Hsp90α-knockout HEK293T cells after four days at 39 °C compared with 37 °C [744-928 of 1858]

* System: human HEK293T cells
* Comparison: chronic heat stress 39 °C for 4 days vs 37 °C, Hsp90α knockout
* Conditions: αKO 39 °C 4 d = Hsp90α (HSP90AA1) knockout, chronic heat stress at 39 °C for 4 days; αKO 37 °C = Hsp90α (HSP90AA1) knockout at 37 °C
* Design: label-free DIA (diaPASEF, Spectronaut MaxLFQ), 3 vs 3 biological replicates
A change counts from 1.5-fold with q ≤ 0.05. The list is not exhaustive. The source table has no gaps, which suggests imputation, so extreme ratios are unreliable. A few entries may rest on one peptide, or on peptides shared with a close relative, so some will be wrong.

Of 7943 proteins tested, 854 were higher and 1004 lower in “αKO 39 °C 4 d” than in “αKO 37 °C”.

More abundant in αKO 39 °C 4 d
Gene	Protein id	Description	Factor	Consistent replicates
SKIL	P12757	Ski-like protein	1.9-fold	3/3
SCARB2	Q14108	Lysosome membrane protein 2	1.9-fold	3/3
SUCO	Q9UBS9	SUN domain-containing ossification factor	1.9-fold	3/3
NOTCH3	Q9UM47	Neurogenic locus notch homolog protein 3	1.9-fold	3/3
CPEB4	Q17RY0	Cytoplasmic polyadenylation element-binding protein 4	1.9-fold	3/3
FLNC	Q14315	Filamin-C	1.9-fold	3/3
TP53I3	Q53FA7	Quinone oxidoreductase PIG3	1.9-fold	3/3
LRIG2	O94898	Leucine-rich repeats and immunoglobulin-like domains protein 2	1.9-fold	3/3
DUSP3	P51452	Dual specificity protein phosphatase 3	1.9-fold	3/3
SPPL2B	Q8TCT7	Signal peptide peptidase-like 2B	1.9-fold	3/3
GOLPH3	Q9H4A6	Golgi phosphoprotein 3	1.9-fold	3/3
TFAP2A	P05549	Transcription factor AP-2-alpha	1.9-fold	3/3
NUDCD3	Q8IVD9	NudC domain-containing protein 3	1.9-fold	3/3
FAM177A1	Q8N128	Protein FAM177A1	1.9-fold	3/3
CEP68	Q76N32	Centrosomal protein of 68 kDa	1.9-fold	3/3
MTFR1L	Q9H019	Mitochondrial fission regulator 1-like	1.8-fold	3/3
PLD3	Q8IV08	5'-3' exonuclease PLD3	1.8-fold	3/3
HLA-C	P10321	HLA class I histocompatibility antigen, C alpha chain	1.8-fold	3/3
MBOAT2	Q6ZWT7	Membrane-bound glycerophospholipid O-acyltransferase 2	1.8-fold	3/3
SIRT2	Q8IXJ6	NAD-dependent protein deacetylase sirtuin-2	1.8-fold	3/3
SMARCE1	Q969G3	SWI/SNF-related matrix-associated actin-dependent regulator of chromatin subfamily E member 1	1.8-fold	3/3
RB1	P06400	Retinoblastoma-associated protein	1.8-fold	3/3
PLOD1	Q02809	Procollagen-lysine,2-oxoglutarate 5-dioxygenase 1	1.8-fold	3/3
ACBD5	B7Z2R7	Acyl-CoA-binding domain-containing protein 5	1.8-fold	3/3
ITGAV	P06756	Integrin alpha-V	1.8-fold	3/3
TMOD1	P28289	Tropomodulin-1	1.8-fold	3/3
MANF	P55145	Mesencephalic astrocyte-derived neurotrophic factor	1.8-fold	3/3
PSME2	Q9UL46	Proteasome activator complex subunit 2	1.8-fold	3/3
FNDC3B	Q53EP0	Fibronectin type III domain-containing protein 3B	1.8-fold	3/3
ACADVL	P49748	Very long-chain specific acyl-CoA dehydrogenase, mitochondrial	1.8-fold	3/3
CD302	Q8IX05	CD302 antigen	1.8-fold	3/3
C12orf57	Q99622	Protein C10	1.8-fold	3/3
ALDH6A1	Q02252	Methylmalonate-semialdehyde/malonate-semialdehyde dehydrogenase [acylating], mitochondrial	1.8-fold	3/3
PIP4K2B	P78356	Phosphatidylinositol 5-phosphate 4-kinase type-2 beta	1.8-fold	3/3
LSR	Q86X29	Lipolysis-stimulated lipoprotein receptor	1.8-fold	3/3
FAM83H	Q6ZRV2	Protein FAM83H	1.8-fold	3/3
PRCP	P42785	Lysosomal Pro-X carboxypeptidase	1.8-fold	3/3
LASP1	Q14847	LIM and SH3 domain protein 1	1.8-fold	3/3
CLIP2	Q9UDT6	CAP-Gly domain-containing linker protein 2	1.8-fold	3/3
CD59	P13987	CD59 glycoprotein	1.8-fold	3/3
CRELD2	Q6UXH1	Protein disulfide isomerase CRELD2	1.8-fold	3/3
FAM234B	A2RU67	Protein FAM234B	1.8-fold	3/3
BAD	Q92934	Bcl2-associated agonist of cell death	1.8-fold	3/3
FOXP1	Q9H334	Forkhead box protein P1	1.8-fold	3/3
MINDY1	Q8N5J2	Ubiquitin carboxyl-terminal hydrolase MINDY-1	1.8-fold	3/3
CPS1	P31327	Carbamoyl-phosphate synthase [ammonia], mitochondrial	1.8-fold	3/3
IGF2BP2	Q9Y6M1	Insulin-like growth factor 2 mRNA-binding protein 2	1.8-fold	3/3
SGO1	Q5FBB7	Shugoshin 1	1.8-fold	3/3
MVP	Q14764	Major vault protein	1.8-fold	3/3
PTS	Q03393	6-pyruvoyl tetrahydrobiopterin synthase	1.8-fold	3/3
ORMDL3	Q8N138	ORM1-like protein 3	1.8-fold	3/3
STOM	P27105	Stomatin	1.8-fold	3/3
HIBADH	P31937	3-hydroxyisobutyrate dehydrogenase, mitochondrial	1.8-fold	3/3
CTSA	P10619	Lysosomal protective protein	1.8-fold	3/3
MCL1	Q07820	Induced myeloid leukemia cell differentiation protein Mcl-1	1.8-fold	3/3
CKAP2L	Q8IYA6	Cytoskeleton-associated protein 2-like	1.8-fold	3/3
RIC8A	Q9NPQ8	Chaperone Ric-8A	1.8-fold	3/3
CCDC50	Q8IVM0	Coiled-coil domain-containing protein 50	1.8-fold	3/3
NCOA7	Q8NI08	Nuclear receptor coactivator 7	1.8-fold	3/3
JTB	O76095	Protein JTB	1.8-fold	3/3
CKAP2	Q8WWK9	Cytoskeleton-associated protein 2	1.8-fold	3/3
DEPDC1	Q5TB30	DEP domain-containing protein 1A	1.8-fold	3/3
WFS1	O76024	Wolframin	1.8-fold	3/3
TRIM3	O75382	Tripartite motif-containing protein 3	1.8-fold	3/3
RAI14	Q9P0K7	Ankycorbin	1.8-fold	3/3
FAM114A2	Q9NRY5	Protein FAM114A2	1.8-fold	3/3
AGPAT3	Q9NRZ7	1-acyl-sn-glycerol-3-phosphate acyltransferase gamma	1.8-fold	3/3
ABAT	P80404	4-aminobutyrate aminotransferase, mitochondrial	1.8-fold	3/3
SLC25A24	Q6NUK1	Mitochondrial adenyl nucleotide antiporter SLC25A24	1.8-fold	3/3
COMMD6	Q7Z4G1	COMM domain-containing protein 6	1.8-fold	3/3
CCDC117	Q8IWD4	Coiled-coil domain-containing protein 117	1.8-fold	3/3
CERCAM	Q5T4B2	Inactive glycosyltransferase 25 family member 3	1.8-fold	3/3
KIF13B	Q9NQT8	Kinesin-like protein KIF13B	1.8-fold	3/3
CDC6	Q99741	Cell division control protein 6 homolog	1.8-fold	3/3
PRRC1	Q96M27	Protein PRRC1	1.8-fold	3/3
MAVS	Q7Z434	Mitochondrial antiviral-signaling protein	1.8-fold	3/3
VIM	P08670	Vimentin	1.8-fold	3/3
BLVRB	P30043	Flavin reductase (NADPH)	1.8-fold	3/3
KLHL22	Q53GT1	Kelch-like protein 22	1.8-fold	3/3
GTSE1	Q9NYZ3	G2 and S phase-expressed protein 1	1.8-fold	3/3
CBY1	Q9Y3M2	Protein chibby homolog 1	1.8-fold	3/3
SMIM1	B2RUZ4	Small integral membrane protein 1	1.8-fold	3/3
STRIP2	Q9ULQ0	Striatin-interacting protein 2	1.8-fold	3/3
NEK7	Q8TDX7	Serine/threonine-protein kinase Nek7	1.8-fold	3/3
E9PSI1	E9PSI1	Transmembrane 9 superfamily member	1.8-fold	3/3
PLXNB2	O15031	Plexin-B2	1.8-fold	3/3
ABHD16A	O95870	Phosphatidylserine lipase ABHD16A	1.8-fold	3/3
DHRS3	O75911	Short-chain dehydrogenase/reductase 3	1.8-fold	3/3
SHARPIN	Q9H0F6	Sharpin	1.8-fold	3/3
KIF20A	O95235	Kinesin-like protein KIF20A	1.8-fold	3/3
TAPT1	Q6NXT6	Transmembrane anterior posterior transformation protein 1 homolog	1.8-fold	3/3
SLC27A1	Q6PCB7	Long-chain fatty acid transport protein 1	1.8-fold	3/3
SLC44A5	Q8NCS7	Choline transporter-like protein 5	1.8-fold	3/3

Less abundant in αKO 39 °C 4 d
Gene name	Accession	Name	Factor	Consistent replicates
MRPL27	Q9P0M9	Large ribosomal subunit protein bL27m	2-fold	3/3
TRIM71	Q2Q1W2	E3 ubiquitin-protein ligase TRIM71	2-fold	3/3
MRPL22	Q9NWU5	Large ribosomal subunit protein uL22m	2-fold	3/3
USP36	Q9P275	Ubiquitin carboxyl-terminal hydrolase 36	2-fold	3/3
ACY1	Q03154	Aminoacylase-1	2-fold	3/3
EXO1	Q9UQ84	Exonuclease 1	1.9-fold	3/3
BRCA2	P51587	Breast cancer type 2 susceptibility protein	1.9-fold	3/3
MRPL10	Q7Z7H8	Large ribosomal subunit protein uL10m	1.9-fold	3/3
TRIM37	O94972	E3 ubiquitin-protein ligase TRIM37	1.9-fold	3/3
MRPS22	P82650	Small ribosomal subunit protein mS22	1.9-fold	3/3
MRPL47	Q9HD33	Large ribosomal subunit protein uL29m	1.9-fold	3/3
DDX54	Q8TDD1	ATP-dependent RNA helicase DDX54	1.9-fold	3/3
PMM2	O15305	Phosphomannomutase 2	1.9-fold	3/3
LARP1B	Q659C4	La-related protein 1B	1.9-fold	3/3
PPP2R1B	P30154	Serine/threonine-protein phosphatase 2A 65 kDa regulatory subunit A beta isoform	1.9-fold	3/3
MRPL37	Q9BZE1	Large ribosomal subunit protein mL37	1.9-fold	3/3
MRPS35	P82673	Small ribosomal subunit protein mS35	1.9-fold	3/3
IFT52	Q9Y366	Intraflagellar transport protein 52 homolog	1.9-fold	3/3
ABCD1	P33897	ATP-binding cassette sub-family D member 1	1.9-fold	3/3
RBFA	Q8N0V3	Putative ribosome-binding factor A, mitochondrial	1.9-fold	3/3
UTP15	Q8TED0	U3 small nucleolar RNA-associated protein 15 homolog	1.9-fold	3/3
LGMN	Q99538	Legumain	1.9-fold	3/3
HOMER2	Q9NSB8	Homer protein homolog 2	1.9-fold	3/3
NUDT12	Q9BQG2	NAD-capped RNA hydrolase NUDT12	1.9-fold	3/3
PCK2	Q16822	Phosphoenolpyruvate carboxykinase [GTP], mitochondrial	1.9-fold	3/3
SLC1A3	P43003	Excitatory amino acid transporter 1	1.9-fold	3/3
NAV1	Q8NEY1	Neuron navigator 1	1.9-fold	3/3
HEATR1	Q9H583	HEAT repeat-containing protein 1	1.9-fold	3/3
ANKRD49	Q8WVL7	Ankyrin repeat domain-containing protein 49	1.9-fold	3/3
SACS	Q9NZJ4	Sacsin	1.9-fold	3/3
TARBP1	Q13395	tRNA (guanosine(18)-2'-O)-methyltransferase TARBP1	1.9-fold	3/3
RPL7L1	Q6DKI1	Ribosomal protein uL30-like	1.9-fold	3/3
NSA2	O95478	Ribosome biogenesis protein NSA2 homolog	1.9-fold	3/3
ARV1	Q9H2C2	Protein ARV1	1.9-fold	3/3
MRRF	Q96E11	Ribosome-recycling factor, mitochondrial	1.9-fold	3/3
PTBP2	Q9UKA9	Polypyrimidine tract-binding protein 2	1.9-fold	3/3
PALD1	Q9ULE6	Paladin	1.9-fold	3/3
MRPS2	Q9Y399	Small ribosomal subunit protein uS2m	1.9-fold	3/3
AARSD1	Q9BTE6	Alanyl-tRNA editing protein Aarsd1	1.9-fold	3/3
HMCES	Q96FZ2	Abasic site processing protein HMCES	1.9-fold	3/3
VARS1	P26640	Valine--tRNA ligase	1.9-fold	3/3
MRPL4	Q9BYD3	Large ribosomal subunit protein uL4m	1.9-fold	3/3
MRPS15	P82914	Small ribosomal subunit protein uS15m	1.9-fold	3/3
AXIN1	O15169	Axin-1	1.9-fold	3/3
TMEM161B	Q8NDZ6	Transmembrane protein 161B	1.9-fold	3/3
WDR19	Q8NEZ3	WD repeat-containing protein 19	1.9-fold	3/3
RSL1D1	O76021	Ribosomal L1 domain-containing protein 1	1.9-fold	3/3
LLPH	Q9BRT6	Protein LLP homolog	1.9-fold	3/3
RPP25	Q9BUL9	Ribonuclease P protein subunit p25	1.9-fold	3/3
SCARB1	B7ZKQ9	SCARB1 protein	1.9-fold	3/3
DHODH	Q02127	Dihydroorotate dehydrogenase (quinone), mitochondrial	1.9-fold	3/3
NOL11	Q9H8H0	Nucleolar protein 11	1.9-fold	3/3
EBF3	Q9H4W6	Transcription factor COE3	1.9-fold	3/3
MRPS25	P82663	Small ribosomal subunit protein mS25	1.9-fold	3/3
MRPL18	Q9H0U6	Large ribosomal subunit protein uL18m	1.9-fold	3/3
CD81	P60033	CD81 antigen	1.9-fold	3/3
HMGB3	O15347	High mobility group protein B3	1.9-fold	3/3
MRPL17	Q9NRX2	Large ribosomal subunit protein bL17m	1.9-fold	3/3
EIF2D	P41214	Eukaryotic translation initiation factor 2D	1.9-fold	3/3
DGAT2	S4R3S3	Diacylglycerol O-acyltransferase 2	1.9-fold	3/3
GAN	Q9H2C0	Gigaxonin	1.9-fold	3/3
RCL1	Q9Y2P8	RNA 3'-terminal phosphate cyclase-like protein	1.9-fold	3/3
MRPL51	Q4U2R6	Large ribosomal subunit protein mL51	1.9-fold	3/3
GARS1	P41250	Glycine--tRNA ligase	1.9-fold	3/3
TIMM8B	Q9Y5J9	Mitochondrial import inner membrane translocase subunit Tim8 B	1.9-fold	3/3
ACADL	P28330	Long-chain specific acyl-CoA dehydrogenase, mitochondrial	1.9-fold	3/3
LDHA	P00338	L-lactate dehydrogenase A chain	1.9-fold	3/3
MRPL58	Q14197	Large ribosomal subunit protein mL62	1.9-fold	3/3
CIRBP	D6W5Y5	Cold-inducible RNA-binding protein	1.9-fold	3/3
C15orf39	Q6ZRI6	Uncharacterized protein C15orf39	1.9-fold	3/3
SORD	Q00796	Sorbitol dehydrogenase	1.9-fold	3/3
NIP7	Q9Y221	60S ribosome subunit biogenesis protein NIP7 homolog	1.9-fold	3/3
MPHOSPH10	O00566	U3 small nucleolar ribonucleoprotein protein MPP10	1.9-fold	3/3
USP54	Q70EL1	Ubiquitin carboxyl-terminal hydrolase 54	1.9-fold	3/3
AMOTL1	Q8IY63	Angiomotin-like protein 1	1.9-fold	3/3
AP5Z1	O43299	AP-5 complex subunit zeta-1	1.9-fold	3/3
NAF1	Q96HR8	H/ACA ribonucleoprotein complex non-core subunit NAF1	1.9-fold	3/3
FASTKD2	Q9NYY8	FAST kinase domain-containing protein 2, mitochondrial	1.9-fold	3/3
BOP1	Q14137	Ribosome biogenesis protein BOP1	1.9-fold	3/3
ATP23	Q9Y6H3	Mitochondrial inner membrane protease ATP23 homolog	1.9-fold	3/3
DHX33	Q9H6R0	ATP-dependent RNA helicase DHX33	1.9-fold	3/3
CMSS1	Q9BQ75	Protein CMSS1	1.9-fold	3/3
METTL5	Q9NRN9	rRNA N(6)-adenosine-methyltransferase METTL5	1.9-fold	3/3
MRPS27	Q92552	Small ribosomal subunit protein mS27	1.9-fold	3/3
TFAP4	Q01664	Transcription factor AP-4	1.9-fold	3/3
MRPS7	Q9Y2R9	Small ribosomal subunit protein uS7m	1.9-fold	3/3
TRMT6	Q9UJA5	tRNA (adenine(58)-N(1))-methyltransferase non-catalytic subunit TRM6	1.9-fold	3/3
CTU2	Q2VPK5	Cytoplasmic tRNA 2-thiolation protein 2	1.9-fold	3/3
TBC1D32	Q96NH3	Protein broad-minded	1.9-fold	3/3
RRP15	Q9Y3B9	RRP15-like protein	1.9-fold	3/3
GTPBP4	Q9BZE4	GTP-binding protein 4	1.9-fold	3/3
TBX1	O43435	T-box transcription factor TBX1	1.9-fold	3/3